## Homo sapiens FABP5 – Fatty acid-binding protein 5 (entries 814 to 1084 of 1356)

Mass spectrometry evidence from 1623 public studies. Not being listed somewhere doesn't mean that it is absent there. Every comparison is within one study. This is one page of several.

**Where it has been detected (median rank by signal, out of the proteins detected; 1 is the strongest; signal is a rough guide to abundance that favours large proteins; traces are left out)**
- MUTZ-3 cells: rank 2100 of 4200 (1 study)
- astrocytes (Homo sapiens with Human immunodeficiency virus 1 with Severe acute respiratory syndrome coronavirus 2): rank 2500 of 5600 (1 study)
- PEO1 cells: rank 2700 of 6300 (1 study)
- astrocytes (Homo sapiens with Severe acute respiratory syndrome coronavirus 2): rank 2500 of 5600 (1 study)
- COR-L24 cells: rank 3100 of 8500 (1 study)
- temporal artery: rank 2200 of 4200 (1 study)
- liver: rank 2400 of 4800 (17 studies, middle half 1600 to 2500)
- SK-BR-3 cells: rank 2300 of 4500 (2 studies, 1400 to 3200)
- iPSC-derived cardioids: rank 2400 of 4600 (1 study)
- hepatocytes: rank 2400 of 4800 (2 studies, 1900 to 2900)
- HFF-1 cells (Homo sapiens with Monkeypox virus): rank 2000 of 3000 (1 study)
- patient-derived tumoroids: rank 2900 of 6600 (1 study)
- HLE-B3 cells: rank 2500 of 4600 (1 study)
- skin mast cells: rank 2000 of 2900 (1 study)
- intracellular in epithelial cells (Pseudomonas aeruginosa with Homo sapiens): rank 2400 of 4200 (1 study)
- AsPC-1 cells: rank 2300 of 4000 (3 studies, 360 to 2800)
- temporal cortex: rank 2400 of 4300 (1 study)
- BJ-5ta cells: rank 3000 of 6400 (1 study)
- occipital artery: rank 2400 of 4200 (1 study)
- kidney cortex: rank 2100 of 3100 (3 studies, 620 to 2400)
- K029A cells: rank 3100 of 6600 (1 study)
- HFF-1 cells (Homo sapiens with Human betaherpesvirus 5): rank 2800 of 5100 (1 study)
- craniopharyngioma: rank 2400 of 3600 (1 study)
- kidney tubulointerstitium: rank 3300 of 6800 (1 study)
- mesangial cells: rank 3300 of 6800 (1 study)
- TIG-3 cells: rank 3300 of 6700 (1 study)
- BT-20 cells: rank 2600 of 4000 (1 study)
- Tig120 fibroblasts: rank 2400 of 3500 (1 study)
- 1321N1 cells: rank 4400 of 11000 (1 study)
- cancer-associated fibroblasts: rank 3500 of 6700 (2 studies, 3500 to 3600)
- MDA-MB-468 cells: rank 4600 of 11000 (1 study)
- MCF7 and T47D cells: rank 3900 of 7400 (1 study)
- myotubes: rank 3300 of 4800 (1 study)
- adrenal gland: rank 4000 of 6900 (2 studies, 3800 to 4100)
- testis: rank 3600 of 5700 (1 study)
- HFFF-TERT fibroblasts (Homo sapiens with human cytomegalovirus): rank 3900 of 5800 (1 study)
- fibroblasts (Homo sapiens with Human betaherpesvirus 5): rank 4600 of 6900 (1 study)

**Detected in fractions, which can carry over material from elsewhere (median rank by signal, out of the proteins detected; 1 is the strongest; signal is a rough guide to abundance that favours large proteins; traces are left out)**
- hippocampus, lysis buffer extract: rank 21 of 4300 (1 study)
- LS1034 cells, culture medium: rank 32 of 5700 (1 study)
- endothelial cell-pericyte junctions, cell-cell junctions: rank 18 of 630 (1 study)
- Man-13 embryonic stem cells, culture medium: rank 38 of 2300 (1 study)
- SW480 cells, culture medium: rank 58 of 5100 (1 study)
- U937 cells, culture medium: rank 41 of 2100 (1 study)
- MDS-L cells, nucleus: rank 47 of 2400 (1 study)
- HCT116 cells, culture medium: rank 48 of 2500 (1 study)
- HUVEC, extracellular vesicles (Homo sapiens with Zika virus): rank 26 of 660 (1 study)
- MEG-01 cells, secretome: rank 50 of 2300 (1 study)
- neuroblastoma tumoroids, culture medium: rank 40 of 1200 (1 study)
- Jurkat cells, SMA-resistant membranes: rank 46 of 1500 (1 study)
- adipocytes, culture medium: rank 53 of 1600 (1 study)
- KG-1a cells, SMA-resistant membranes: rank 69 of 2700 (1 study)
- BLaER1 cells, chromatin: rank 93 of 4800 (1 study)
- RKO cells, culture medium: rank 64 of 2200 (1 study)
- THP-1 macrophages, culture medium: rank 45 of 970 (3 studies, 38 to 140)
- MCF10A cells, extracellular vesicles: rank 53 of 1300 (2 studies, 30 to 76)
- induced pluripotent stem cells, culture medium: rank 59 of 1600 (1 study)
- colorectal cancer organoids, culture medium: rank 100 of 3700 (1 study)
- fetal cortex cerebroids, cellular CHAPS-soluble fraction: rank 91 of 2700 (1 study)
- BxPC-3 cells, extracellular vesicles: rank 110 of 3600 (2 studies, 87 to 120)
- naive pluripotent stem cells, chromatin: rank 140 of 5600 (1 study)
- monocyte-derived macrophages, culture medium: rank 59 of 930 (1 study)
- umbilical vein endothelial cells, mitochondria (Homo sapiens with Acinetobacter baumannii): rank 98 of 2600 (1 study)
- pancreatic ductal adenocarcinoma cells, secretome: rank 110 of 3100 (1 study)
- iPSC-derived astrocytes, culture medium: rank 120 of 3100 (1 study)
- IMR-90 cells, insoluble fraction: rank 180 of 7300 (1 study)
- UL3 cells, acid-soluble proteins: rank 43 of 340 (1 study)
- salivary pellicle, pellicle: rank 50 of 450 (1 study)
- MDA-MB-231 cells, cell surface: rank 55 of 450 (1 study)
- MCF-7 cells, culture medium: rank 63 of 580 (1 study)
- K562 cells, SMA-resistant membranes: rank 72 of 710 (1 study)
- 3D bone model, culture medium: rank 130 of 2300 (1 study)
- hippocampus, RIPA buffer extract: rank 180 of 4200 (1 study)
- IMR-90 cells, soluble fraction: rank 230 of 7100 (1 study)
- lung, soluble fraction: rank 130 of 2300 (1 study)
- spinal microtissues, culture medium: rank 82 of 830 (1 study)
- pancreatic cells, culture medium: rank 55 of 370 (1 study)
- MDA-MB-231 cells, cytosol: rank 210 of 4200 (1 study)
- OE21 cells, culture medium: rank 120 of 1200 (1 study)
- white matter, extracellular vesicles: rank 210 of 3500 (1 study)
- HPDE cells, culture medium: rank 160 of 2000 (1 study)
- HUVEC, extracellular matrix deposit: rank 150 of 1700 (1 study)
- brain microvascular endothelial cells, culture medium: rank 150 of 1700 (1 study)
- iPSC-derived astrocytes, extracellular vesicles (Homo sapiens with JC polyomavirus): rank 220 of 3600 (1 study)
- iPSC-derived astrocytes, extracellular vesicles: rank 220 of 3600 (1 study)
- NALM-6 cells, SMA-resistant membranes: rank 93 of 580 (1 study)
- PC-3 cells, extracellular vesicles: rank 190 of 2300 (2 studies, 180 to 190)
- kidney organoids, cellular fraction: rank 250 of 4100 (1 study)
- apoptotic bodies, extracellular vesicles: rank 190 of 2200 (1 study)
- stromal vascular fraction, extracellular vesicles: rank 81 of 390 (1 study)
- placenta, culture medium: rank 91 of 490 (1 study)
- lens, urea-insoluble fraction: rank 83 of 400 (1 study)
- salivary pellicle, 3-min pellicle: rank 81 of 350 (1 study)
- keratinocytes, culture medium: rank 160 of 1400 (2 studies, 100 to 220)
- IMR-5 cells, plasma membrane: rank 290 of 4500 (1 study)
- stomach, ultrafiltrate below 10 kDa: rank 180 of 1700 (1 study)
- H1650 cells, culture medium: rank 120 of 730 (1 study)
- C-33 A cells, cytoplasm: rank 220 of 2300 (1 study)
- saliva, extracellular vesicles: rank 140 of 900 (2 studies, 97 to 180)
- A549 cells, late endosomes (Homo sapiens with Influenza A virus): rank 400 of 7200 (1 study)
- MCF-7 cells, extracellular vesicles: rank 180 of 1500 (2 studies, 90 to 280)
- HEK293 cells, cytosol: rank 280 of 3500 (1 study)
- NCI-H2081 cells, culture medium: rank 190 of 1400 (1 study)
- seminal plasma, extracellular vesicles: rank 240 of 2200 (1 study)
- SU-DHL-5 cells, chromatin: rank 290 of 3400 (1 study)
- HUVEC, culture medium: rank 280 of 3100 (1 study)
- HepG2 cells, culture medium: rank 170 of 1100 (1 study)
- stomach, ultrafiltrate fraction (<10 kDa): rank 100 of 410 (1 study)
- NB-19 cells, culture medium: rank 140 of 750 (1 study)
- SK-N-BE(2)-C cells, plasma membrane: rank 360 of 4900 (1 study)
- nasal epithelial cells, mucus: rank 330 of 4000 (1 study)
- skin, amyloid fibril extract: rank 220 of 1900 (1 study)
- fibroblasts, culture medium: rank 110 of 400 (1 study)
- KM12L4a cells, culture medium: rank 290 of 2700 (1 study)
- HS-5 cells, culture medium: rank 240 of 1900 (1 study)
- PANC-1 cells, culture medium: rank 260 of 2200 (2 studies, 200 to 320)
- aqueous humor, depleted of abundant proteins: rank 130 of 530 (1 study)
- MOLM-14 cells, extracellular vesicles: rank 300 of 2800 (1 study)
- AsPC-1 cells, culture medium: rank 210 of 1300 (1 study)
- HCT116 cells, membranes: rank 350 of 3800 (1 study)
- CD4+ T cells, cell surface: rank 120 of 420 (1 study)
- H1975 cells, culture medium: rank 200 of 1200 (1 study)
- Kelly cells, culture medium: rank 150 of 690 (1 study)
- amniotic epithelial cells, culture medium: rank 170 of 890 (1 study)
- skin, cellular extract: rank 220 of 1500 (1 study)
- U2OS cells, SDS-insoluble fraction: rank 190 of 1000 (1 study)
- neuroblastoma xenograft, plasma membrane: rank 380 of 4300 (1 study)
- endothelial cells, soluble fraction: rank 140 of 530 (1 study)
- U2OS cells, mitochondria-enriched membranes: rank 380 of 3900 (1 study)
- SUIT-2 cells, culture medium: rank 260 of 1900 (1 study)
- blood, depleted of abundant proteins: rank 200 of 1100 (1 study)
- HCT116 cells, cytoplasm: rank 340 of 3000 (2 studies, 94 to 580)
- tumoroids, culture medium: rank 170 of 760 (1 study)
- HEK293 cells, culture medium: rank 320 of 2500 (1 study)
- MDA-MB-231 cells, perchloric acid-soluble fraction: rank 150 of 540 (1 study)
- HEK293F cells, cytosol: rank 350 of 2900 (1 study)
- HD-MB03 cells, nucleus: rank 300 of 2200 (1 study)
- amniotic fluid, extracellular vesicles: rank 330 of 2600 (2 studies, 200 to 470)
- A3.01 cells, extracellular vesicles: rank 180 of 770 (1 study)
- bronchial epithelial cells, apical secretome: rank 150 of 500 (1 study)
- Jurkat cells, extracellular vesicles: rank 430 of 4100 (2 studies, 180 to 680)
- U2OS cells, nucleus: rank 380 of 3100 (1 study)
- MDA-MB-231 cells, culture medium: rank 360 of 2700 (3 studies, 260 to 620)
- H1703 cells, culture medium: rank 230 of 1100 (1 study)
- engineered vascular tissue, soluble extract: rank 640 of 8100 (1 study)
- MDA-MB-231 cells, membranes: rank 470 of 4300 (1 study)
- appendix, lysosome-enriched fraction: rank 330 of 2100 (1 study)
- umbilical vein endothelial cells, mitochondria: rank 380 of 2900 (1 study)
- iPSC-derived motor neurons, synaptosomes: rank 420 of 3300 (1 study)
- HL-60 cells, nucleus: rank 320 of 1900 (1 study)
- lung, extracellular vesicles: rank 320 of 1800 (1 study)
- U2OS cells, mitochondrial membranes: rank 450 of 3600 (1 study)
- bronchial epithelial cells, mucus: rank 470 of 4000 (1 study)
- A549 cells, early endosomes (Homo sapiens with Influenza A virus): rank 650 of 7400 (1 study)
- HL-60 cells, SMA-resistant membranes: rank 280 of 1400 (1 study)
- SW1573 cells, culture medium: rank 240 of 970 (1 study)
- 16HBE14o- cells, extracellular vesicles: rank 220 of 830 (1 study)
- PLB-985 cells, extracellular vesicles: rank 300 of 1500 (1 study)
- induced pluripotent stem cells, mitochondria-enriched membranes: rank 460 of 3300 (1 study)
- bronchoalveolar lavage fluid, depleted of abundant proteins: rank 280 of 1200 (2 studies, 130 to 420)
- platelets, secretome: rank 350 of 1900 (1 study)
- pancreatic cancer cell lines, cell surface: rank 480 of 3600 (1 study)
- BxPC-3 cells, culture medium: rank 410 of 2600 (1 study)
- gastric mucus, mucus: rank 260 of 970 (1 study)
- amniotic mesenchymal stem cells, culture medium: rank 260 of 970 (1 study)
- blood serum, depleted of abundant proteins: rank 290 of 1200 (1 study)
- neutrophils, cytosol: rank 330 of 1500 (1 study)
- NBL-S cells, plasma membrane: rank 590 of 4800 (1 study)
- H1299 cells, nuclear inclusions: rank 490 of 3300 (1 study)
- H2228 cells, culture medium: rank 310 of 1300 (1 study)
- HEK293F cells, cytoplasm: rank 650 of 5700 (1 study)
- fibroblasts, cytosol (Homo sapiens with Murine respirovirus): rank 660 of 5900 (1 study)
- Huh7 cells, culture medium: rank 330 of 1400 (1 study)
- pancreatic cancer cells, culture medium: rank 320 of 1300 (1 study)
- keratinocytes, integrin adhesion complexes: rank 330 of 1500 (1 study)
- plasma cells, cell surface: rank 530 of 3500 (1 study)
- frontal cortex, high-speed pellet: rank 300 of 1100 (1 study)
- fibroblasts, cytosol: rank 710 of 6100 (1 study)
- lung, insoluble fraction: rank 340 of 1400 (1 study)
- Huh7 cells, cytoplasm: rank 700 of 5700 (1 study)
- HCC4018 cells, culture medium: rank 360 of 1500 (1 study)
- retina, lysis buffer extract: rank 620 of 4400 (1 study)
- PLB-985 cells, extracellular vesicles (Homo sapiens with Aspergillus fumigatus): rank 360 of 1500 (1 study)
- MIA PaCa-2 cells, soluble fraction: rank 430 of 2000 (1 study)
- breast cancer bone metastatic cells, Dact1 condensates: rank 320 of 1100 (1 study)
- HEK293 cells, soluble fraction: rank 640 of 4300 (1 study)
- MHCC97L cells, culture medium: rank 330 of 1100 (1 study)
- BEAS-2B cells, cytoplasm: rank 620 of 3800 (1 study)
- lung cancer cell lines, culture medium: rank 650 of 4100 (1 study)
- dental pulp stem cells, culture medium: rank 490 of 2300 (1 study)
- C91/PL cells, virions (Homo sapiens with Human T-lymphotropic virus 1): rank 460 of 2100 (1 study)
- Kelly cells, plasma membrane: rank 600 of 3400 (1 study)
- retina, RIPA buffer extract: rank 700 of 4600 (1 study)
- frontal cortex, sarkosyl-insoluble fraction: rank 480 of 2100 (1 study)
- mesenchymal stromal cells, extracellular vesicles: rank 490 of 2200 (1 study)
- NB-EBC1 cells, plasma membrane: rank 760 of 5000 (1 study)
- HBEC34-KT cells, culture medium: rank 400 of 1400 (1 study)
- blood plasma, depleted of abundant proteins: rank 440 of 1600 (2 studies, 310 to 580)
- WI-26 fibroblasts, culture medium: rank 500 of 2000 (1 study)
- LNCaP cells, extracellular vesicles: rank 700 of 3800 (1 study)
- substantia nigra, neuromelanin granules: rank 490 of 1800 (1 study)
- MDA-MB-231 cells, sheddome supernatant: rank 550 of 2100 (1 study)
- ARPE-19 cells, extracellular vesicles: rank 510 of 1700 (1 study)
- pancreatic stellate cells, culture medium: rank 570 of 2100 (1 study)
- pancreatic cancer cell lines, culture medium: rank 690 of 2900 (2 studies, 410 to 960)
- Expi293F cells, extracellular vesicles: rank 680 of 2900 (1 study)
- foreskin fibroblasts, cytoplasm: rank 980 of 5900 (1 study)
- Caco-2 cells, culture medium: rank 570 of 2000 (1 study)
- kidney organoids, extracellular matrix: rank 780 of 3500 (1 study)
- iPSC-derived cortical neurons, insoluble fraction: rank 740 of 3200 (1 study)
- HEK293 cells, polysome fractions 11-20: rank 640 of 2300 (1 study)
- MIA PaCa-2 cells, culture medium: rank 690 of 2600 (2 studies, 660 to 710)
- colorectal cancer cell lines, culture medium: rank 880 of 4100 (1 study)
- brain, sarkosyl-insoluble fraction: rank 730 of 2500 (1 study)
- HEK293 cells, Sarkosyl-soluble fraction: rank 860 of 3300 (1 study)
- NLF cells, plasma membrane: rank 990 of 4300 (1 study)
- fetal cortex cerebroids, soluble ECM fraction: rank 810 of 2800 (1 study)
- U2OS cells, microtubule-enriched residue: rank 820 of 2800 (1 study)
- HEK293T cells, mitochondria: rank 820 of 2800 (1 study)
- KE-37 cells, centrosomes: rank 860 of 3000 (1 study)
- HEK293T cells, extracellular vesicles: rank 1000 of 4200 (1 study)
- cancer-associated fibroblasts, culture medium: rank 1100 of 4100 (1 study)
- cerebral cortex, synaptoneurosomes: rank 1200 of 5400 (1 study)
- HEK293 cells, nucleoplasm: rank 1000 of 3700 (2 studies, 950 to 1100)
- ASC52telo cells, extracellular vesicles: rank 1100 of 3700 (1 study)
- K562 cells, NP-40-soluble fraction: rank 1300 of 5400 (1 study)
- 16HBE14o- cells, microvesicles (Homo sapiens with Mycobacteroides abscessus): rank 1300 of 4500 (1 study)
- LAPC-4 cells, extracellular vesicles: rank 1500 of 5600 (1 study)
- spinal cord, synaptoneurosomes: rank 1600 of 5500 (1 study)
- angular gyrus, sarkosyl-insoluble fraction: rank 2200 of 7500 (1 study)

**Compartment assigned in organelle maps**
- cytosol: U2OS cells, NCI-H1975 cells, Flp-In 293 cells, HFFF2 cells, HEK293 cells, SGBS adipocytes, THP-1 cells, A549 cells

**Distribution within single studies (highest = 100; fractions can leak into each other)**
- haematopoietic and lymphoid cancer cell lines 100, large intestine cancer cell lines 28, kidney cancer cell lines 24, pleura cancer cell lines 23, down to central nervous system cancer cell lines 4
- HCC70 cells 100, HCC1569 cells 56, LCC2 cells 36, BT-549 cells 32, down to SK-BR-3 cells 12
- HCC1143 cells 100, HCC38 cells 65, CAL-51 cells 31, SUM149PT cells 26, down to T47D cells 11
- HCC2157 cells 100, HCC1599 cells 95, BT-549 cells 37, HCC1937 cells 27, down to MDA-MB-453 cells 18
- JSQ-3 cells 100, SQ20B cells 29, SCC61 cells 15
- induced pluripotent stem cells 100, neural progenitor cells 69, cortical neurons 26
- liver sinusoidal endothelial cells 100, Kupffer cells 78, hepatic stellate cells 24, hepatocytes 11
- induced pluripotent stem cells 100, embryoid bodies 75, foreskin fibroblasts 34
- RKO cells 100, induced pluripotent stem cells 56, HT-29 cells 36
- embryonic stem cells 100, embryoid bodies 94, foreskin fibroblasts 52
- embryonic stem cells 100, embryoid bodies 82, foreskin fibroblasts 45
- epidermis 100, subcutis 44, stratum corneum 39, dermis 25
- KG-1a cells 100, MM1 cells 83, KG-1 cells 78, OCI-AML2 cells 66, down to PL-21 cells 6
- G-361 cells 100, SH-4 cells 85, SK-MEL-3 cells 59, SK-MEL-1 cells 40, down to RPMI-7951 cells 15
- SU.86.86 cells 100, KYSE-270 cells 73, TT cells 71, COR-L24 cells 27
- AsPC-1 cells 100, PL45 cells 79, MIA PaCa-2 cells 58, Hs 766T cells 21
- embryonic stem cells 100, 2102Ep cells 95, foreskin fibroblasts 33
- dorsal subventricular zone 100, medial ganglionic eminence 55, lateral ganglionic eminence 53, striatum 30, down to cerebellar cortex 18
- NUGC cells 100, MKN cells 40
- Jurkat cells 100, CAL-33 cells 53, HEK293T cells 24, SK-N-AS cells 24
- HCT116 cells 100, U2OS cells 88, RPE1 cells 33, HEK293T cells 20
- HLE cells 100, Huh7 cells 87, PLC/PRF/5 cells 67, SNU-387 cells 43, down to HuH-6 cells 14
- Jurkat cells 100, NCI-H1975 cells 67, SK-MEL-2 cells 66, NCI-H2030 cells 46, down to BLM cells 1
- MM.1S cells extracellular vesicles 100, H929 cells extracellular vesicles 24, U266 cells extracellular vesicles 6
- HPAC cells 100, SW1990 cells 86, Panc 10.05 cells 58, PANC-1 cells 39, down to AsPC-1 cells 18
- A549 cells 100, Jurkat cells 84, HEK293 cells 82, U2OS cells 68, down to LNCaP cells 1
- HLE cells 100, Huh7 cells 87, PLC/PRF/5 cells 67, PH5CH-LTm cells 52, down to Huh-6 cells 14
- astrocytes 100, GIN28 cells 32
- astrocytes membranes 100, GIN28 cells membranes 41
- PANC-1 cells 100, PANC-1 and stellate cell co-culture 95, pancreatic stellate cells 19
- PANC-1 cells 100, PANC-1 and stellate cell co-culture 85, pancreatic stellate cells 8
- JHOC-5 cells 100, IGROV1 cells 59, ES-2 cells 57, A2780 cells 36, down to KURAMOCHI cells 16
- red blood cells 100, reticulocytes 49, bone marrow reticulocytes 21
- fractions of neural stem cells: cytosol 100, whole 82, nucleus 28
- NOMO-1 cells 100, MOLM-16 cells 76, K562 cells 30
- fractions of MDA-MB-231 cells: large extracellular vesicles 100, blebbisomes 40, motile vesicles 40, small extracellular vesicles 16

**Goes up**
- human A1847 ovarian cancer cells; dBET6-resistant vs parental: 1.8× (n=4)
- human A1847 ovarian cancer cells; thalidomide-degrader-resistant vs parental: 1.9× (n=4)
- BRAF-inhibitor-resistant human A375R melanoma cells selected with PLX4032; CR-1-31-B (10 nM, 36 h) vs DMSO: 2.1× (n=4)
- human A673 Ewing sarcoma cells with doxycycline-inducible EWSR1-FLI1 shRNA; doxycycline-induced EWSR1-FLI1 knockdown vs untreated: 1.5× (n=3)
- albumin-depleted amniotic fluid from pregnant women; about 26 weeks vs about 20 weeks of gestation: 2.2× (n=7)